Triticum aestivum LOC123102523 (Uncharacterized protein)

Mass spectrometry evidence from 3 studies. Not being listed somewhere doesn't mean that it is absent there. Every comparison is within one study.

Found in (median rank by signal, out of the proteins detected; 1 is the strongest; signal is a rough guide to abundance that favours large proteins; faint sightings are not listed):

  leaf  #66 of 4100 (1 study)
  root  #150 of 6100 (1 study)
  aleurone  #60 of 810 (1 study)
  endosperm transfer cells  #65 of 900 (1 study)
  sub-aleurone  #72 of 710 (1 study)
  starchy endosperm  #130 of 830 (1 study)

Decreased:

  drought (20% PEG-6000, 8 days) vs control [leaves of hydroponically grown wheat seedlings (cultivar Leningradskaya 6)]: 1.5x (n=3)